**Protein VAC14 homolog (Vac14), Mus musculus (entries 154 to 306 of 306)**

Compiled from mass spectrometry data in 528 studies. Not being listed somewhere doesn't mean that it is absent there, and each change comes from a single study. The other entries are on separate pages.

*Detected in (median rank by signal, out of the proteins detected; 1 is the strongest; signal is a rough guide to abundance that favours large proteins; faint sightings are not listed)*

* hippocampus — no. 2300 of 5000 (25 studies, middle half 1900 to 2700)
* activated splenocytes — no. 2300 of 5000 (1 study)
* thoracic aorta — no. 2900 of 7900 (1 study)
* muscle — no. 2000 of 3500 (1 study)
* cortico-hippocampal neurons — no. 2100 of 3800 (1 study)
* C2C12 cells — no. 2600 of 6100 (2 studies, 2300 to 2900)
* astrocytes — no. 2800 of 6800 (2 studies, 1400 to 4100)
* NIH-3T3 cells — no. 2600 of 6200 (4 studies, 2000 to 4400)
* naive CD4+ T cells — no. 1800 of 3000 (2 studies, 880 to 2800)
* striatum — no. 2600 of 5700 (7 studies, 1700 to 3000)
* fibroblasts — no. 2700 of 6400 (2 studies)
* marginal zone B cells — no. 2400 of 4900 (1 study)
* adipose tissue — no. 2700 of 6500 (1 study)
* splenic marginal zone B cells — no. 2400 of 4900 (1 study)
* pericytes — no. 2400 of 5000 (1 study)
* forebrain — no. 3000 of 7600 (1 study)
* corpus callosum — no. 2400 of 5100 (2 studies, 1800 to 3000)
* inhibitory forebrain neurons — no. 2100 of 3800 (1 study)
* intestinal organoids — no. 2300 of 4600 (3 studies, 1600 to 2300)
* mammary tumor cells — no. 1800 of 2700 (1 study)
* kidney — no. 2600 of 5700 (21 studies, middle half 2100 to 3100)
* neural retina — no. 2700 of 6200 (2 studies, 1800 to 3600)
* skeletal muscle — no. 2600 of 5900 (2 studies, 1800 to 3500)
* ovary — no. 2900 of 6900 (2 studies, 2500 to 3200)
* CGR8 cells — no. 2700 of 6000 (1 study)
* retinal progenitor cells — no. 2400 of 4700 (1 study)
* Hoxb8-derived neutrophils — no. 2200 of 3900 (1 study)
* T-cell blasts — no. 2200 of 4100 (1 study)
* AML12 cells — no. 2200 of 4100 (3 studies, 2100 to 2500)
* spinal cord neural stem cells — no. 2600 of 5400 (1 study)
* pancreatic cancer organoids — no. 2500 of 5100 (1 study)
* brown adipose tissue — no. 2400 of 4700 (8 studies, middle half 2100 to 2600)
* heart — no. 2700 of 5900 (7 studies, 1400 to 4200)
* Paneth cells — no. 2400 of 4600 (1 study)
* testis — no. 3000 of 7200 (5 studies, 1900 to 3600)
* bone marrow inflammatory monocytes — no. 2900 of 6700 (1 study)
* diaphragm — no. 2800 of 6100 (1 study)
* pancreatic cancer cells — no. 3000 of 7100 (1 study)
* lineage-negative bone marrow cells — no. 2300 of 4000 (1 study)
* kidney medullary cells — no. 2400 of 4200 (1 study)
* Paneth cells (Mus musculus with Salmonella enterica) — no. 2500 of 4600 (1 study)
* sciatic nerve — no. 3000 of 6700 (4 studies, 1200 to 4100)
* small intestine — no. 2900 of 6000 (2 studies, 2600 to 3200)
* blood myeloid cells — no. 2900 of 6000 (1 study)
* embryonic cerebral cortex — no. 2900 of 6200 (2 studies, 2500 to 3400)
* LLC cells — no. 2800 of 5500 (1 study)
* calvaria — no. 2500 of 4600 (1 study)
* large intestine — no. 3200 of 7300 (1 study)
* colon — no. 2900 of 6100 (6 studies, 1900 to 3300)
* mixed forebrain culture — no. 2200 of 3300 (1 study)
* brain endothelial cells — no. 2800 of 5500 (3 studies, 2300 to 2900)
* synovial fluid cells — no. 2100 of 3100 (1 study)
* head — no. 2900 of 5800 (1 study)
* midbrain — no. 2700 of 5100 (1 study)
* thymus — no. 3400 of 7800 (3 studies, 2000 to 3400)
* activated CD4+ T cells — no. 2600 of 4400 (1 study)
* hepatoma cells — no. 3600 of 8600 (1 study)
* muscle-tendon junction — no. 2300 of 3400 (1 study)
* neural stem cells — no. 2500 of 4000 (3 studies, 500 to 3400)
* forearm bone — no. 3100 of 6400 (1 study)
* cardiomyocytes — no. 3000 of 5800 (2 studies, 2800 to 3200)
* forepaw — no. 2400 of 3500 (1 study)
* hematopoietic progenitor cells — no. 3300 of 6600 (1 study)
* paw skin — no. 3400 of 6900 (2 studies, 3100 to 3600)
* spinal cord stem cell cultures — no. 2800 of 4900 (1 study)
* γδT17 cells — no. 3200 of 6100 (1 study)
* Hoxb8 progenitor cells — no. 2800 of 4800 (1 study)
* blood basophils — no. 2500 of 3700 (1 study)
* lung adenocarcinoma cells — no. 3100 of 5500 (1 study)
* soleus muscle — no. 3000 of 5000 (3 studies, 2800 to 3100)
* dorsal root ganglion — no. 3700 of 7900 (3 studies, 2000 to 3800)
* pelvis — no. 3300 of 6100 (1 study)
* colon (Mus musculus with Citrobacter rodentium) — no. 2900 of 4700 (1 study)
* hippocampal CA pyramidal cell layer — no. 2600 of 3800 (1 study)
* skin fibroblasts — no. 3200 of 5400 (1 study)
* quadriceps muscle — no. 3000 of 4700 (2 studies, 2800 to 3200)
* aorta — no. 2900 of 4200 (2 studies, 2500 to 3300)
* femur — no. 3500 of 6200 (1 study)
* small cell lung cancer cells — no. 3400 of 5700 (1 study)
* cancer-associated fibroblasts — no. 3300 of 5500 (1 study)
* muscle stem cells — no. 3400 of 5900 (2 studies, 3200 to 3700)
* cardiac outflow tract — no. 3600 of 6200 (1 study)
* cecum — no. 2900 of 4200 (1 study)
* BMA3.1A7 cells — no. 3400 of 5500 (1 study)
* small intestine epithelium — no. 3200 of 4900 (1 study)
* intestine — no. 3700 of 6200 (2 studies, 3100 to 4300)
* left atrium — no. 3400 of 5300 (2 studies)
* intestinal epithelial cells — no. 4000 of 7300 (1 study)
* right atrium — no. 3500 of 5500 (2 studies, 3500 to 3600)
* spermatogonia — no. 4100 of 7300 (1 study)
* primary myoblasts — no. 4100 of 6000 (1 study)
* round spermatids — no. 4200 of 6100 (2 studies, 3500 to 4900)
* stomach — no. 4800 of 7700 (3 studies, 2900 to 4900)

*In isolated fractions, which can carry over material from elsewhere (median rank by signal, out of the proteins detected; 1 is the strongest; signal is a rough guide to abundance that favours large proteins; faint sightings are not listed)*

* J774 macrophages, light membranes — no. 610 of 3100 (1 study)
* SCLC cells, extracellular vesicles — no. 550 of 2300 (1 study)
* brain, membranes — no. 840 of 4300 (2 studies)
* bone marrow, cytoplasm — no. 1200 of 7300 (1 study)
* cerebral cortex, synaptoneurosomes — no. 1400 of 8600 (1 study)
* gastrocnemius muscle, soluble fraction — no. 1100 of 4300 (1 study)
* small intestinal epithelial cells, cytosol — no. 1100 of 4900 (1 study)
* cortical neuron neurites, neurites — no. 1100 of 4500 (1 study)
* mesothelial cells, cytosol — no. 1200 of 4200 (1 study)
* retina, membranes — no. 1200 of 4200 (1 study)
* gonadal white adipocytes, culture medium — no. 1600 of 6900 (1 study)
* small intestinal epithelial cells, membranes — no. 1800 of 6400 (1 study)
* bone marrow, membranes — no. 2200 of 8500 (1 study)
* cerebral cortex, synaptosomes — no. 2300 of 8100 (1 study)
* hippocampus, synaptosomes — no. 2300 of 8100 (1 study)
* brain microvessels, microvascular fragments — no. 2700 of 9100 (1 study)

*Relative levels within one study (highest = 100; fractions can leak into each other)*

* germinal vesicle oocytes 100, 2-cell embryo 69, metaphase II oocytes 65, 1-cell embryo 63, down to blastocyst 4
* brain 100, liver 74, kidney 52
* 8-cell embryo 100, late 2-cell embryo 100, 4-cell embryo 99, late 1-cell embryo 93, down to blastocyst 36
* BV-2 cells 100, cultured microglia 98, microglia 35
* spleen 100, lung 95, gonadal adipose tissue 90, subcutaneous white adipose tissue 88, down to heart 24
* fractions of neural stem cells: cytosol 100, whole 71, nucleus 20

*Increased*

* mTOR inhibitor (5 days) vs normal E4.5 — single pre-implantation mouse embryos — 1.9-fold (n=4)
* Compound 27 Elovl1 inhibitor (7 days) vs vehicle — membrane fraction of bone marrow cells from INR leukemic mice co-cultured with bone marrow endothelial cells — 1.6-fold (n=3)
* day 3 vs day 0 of reprogramming, CYLD-deficient — mouse embryonic fibroblasts and early iPSC colonies during reprogramming with Yamanaka factors — 1.7-fold (n=3)
* Klhl13 and Dusp9 heterozygous deletion vs XX wild type — female 1.8 XX mouse embryonic stem cells — 1.5-fold (n=6)
* 50 nM rapamycin (40 h) vs DMSO in Ctu1 knockout cells — mouse EPP2 pancreatic cancer cells with doxycycline-induced Cas9 — 1.5-fold (n=5)
* day 4 neutrophils vs day 0 progenitors, control cells — neutrophils differentiated from mouse Hoxb8 cells for 4 days vs mouse Hoxb8 cell-derived progenitors, before differentiation — 1.6-fold (n=3)
* Mettl9 knockout vs wild type — neural stem cells differentiated in culture from mouse E14 embryonic stem cells — 1.8-fold (n=3)
* postnatal day 5 vs day 2 — oocytes isolated from mouse ovaries — 1.9-fold (n=6)
* zygotene vs leptotene spermatocytes — sorted male germ cells from mouse testis — 1.7-fold (n=3)
* human aromatase overexpression (AROM+) vs wild type — testis of 11-month-old male mice — 1.6-fold (n=3)

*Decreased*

* trametinib plus nintedanib (3 days) vs untreated — secreted proteins in concentrated culture supernatant of mouse 9091 pancreatic cancer cells — 1.6-fold (n=3)
* anti-CD40 + IL-4 (40 h) vs naive — B cells purified from lymph nodes of adult C57BL/6 mice — 1.6-fold (n=3)
* anti-IgM (40 h) vs naive — B cells purified from lymph nodes of adult C57BL/6 mice — 1.6-fold (n=3)
* anti-IgM + anti-CD40 (40 h) vs naive — B cells purified from lymph nodes of adult C57BL/6 mice — 1.7-fold (n=3)
* anti-IgM + anti-CD40 + IL-4 (40 h) vs naive — B cells purified from lymph nodes of adult C57BL/6 mice — 1.6-fold (n=3)
* blastocyst vs full-grown oocyte — blastocysts from C57BL/6J female x PWK/PhJ male mice, cultured in vitro from 8-cell embryos vs full-grown oocytes of C57BL/6J female mice — 4.5-fold (n=2)
* sorafenib vs DMSO — C2C12 mouse myotubes — 2.8-fold (n=3)
* serum/LIF steady state vs 2iL ground state — mouse E14Tg2a embryonic stem cells — 2.2-fold (n=3)
* epiblast-like stem cells (72 h) vs 2iL ground state — mouse E14Tg2a embryonic stem cells — 1.6-fold (n=3)
* 2iL to serum/LIF for 1 day vs 2iL — mouse E14Tg2a embryonic stem cells — 1.5-fold (n=3)
* 4 weeks high-fat diet then 4 weeks chow vs 8 weeks regular chow — epididymal visceral white adipose tissue of mice — 1.6-fold (n=5)
* GLP-1RA vs vehicle — hypothalamus of male diet-induced obese C57BL/6J mice — 1.9-fold (n=5)
* IL-4 vs untreated — cultured primary mouse mast cells — 1.5-fold (n=4)
* 4F mini-oocytes (day 21) vs in vivo fully grown oocytes — oocyte-like cells (mini-oocytes) induced in culture from mouse embryonic stem cells vs fully grown oocytes collected from ovaries of mice — 1.6-fold (n=3)
* 8F mini-oocytes (day 21) vs in vivo fully grown oocytes — oocyte-like cells (mini-oocytes) induced in culture from mouse embryonic stem cells vs fully grown oocytes collected from ovaries of mice — 1.6-fold (n=3)

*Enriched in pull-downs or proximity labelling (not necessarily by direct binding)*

* TMEM192-3xHA anti-HA LysoIP vs untagged background, cells expressing human APOE4 — anti-HA lysosome immunoprecipitates from mouse Neuro-2a neuroblastoma cells — 9.5-fold (n=3)
* Anxa1-Cre APEX2 pull-down vs Cre-negative control, Lrrk2 G2019S vehicle — streptavidin pull-downs of APEX2-biotinylated proteins from the substantia nigra pars compacta of adult mice with Anxa1-Cre-targeted dopamine neurons — 7.6-fold (n=3)

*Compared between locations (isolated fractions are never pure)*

* MoVes vs large EVs — extracellular vesicles from mouse 4T1 breast cancer cells — 3.8-fold lower (n=3)
* brain capillary fraction vs whole brain lysate — Mus musculus — 2-fold lower (n=4)
* dorsal spinal cord vs dorsal root ganglia — Mus musculus — 1.6-fold higher (n=6)
* kidney vs brain — Mus musculus — 2-fold lower (n=2)
* kidney vs liver, ZT4 — Mus musculus nuclear extract — 1.8-fold lower (n=3)
* left atrium vs left ventricle — heart tissue of mice — 1.8-fold higher (n=3)
* liver vs brain — Mus musculus — 1.3-fold lower (n=2)
* lung vs liver, ZT7 — Mus musculus nuclear extract — 1.8-fold lower (n=3)
* nucleus vs whole cell input — mouse neural stem cells — 3.4-fold lower (n=4)
* nucleus vs cytosol — mouse neural stem cells — 5-fold lower (n=4)
* thymus vs spleen — Mus musculus — 2.1-fold lower (n=3)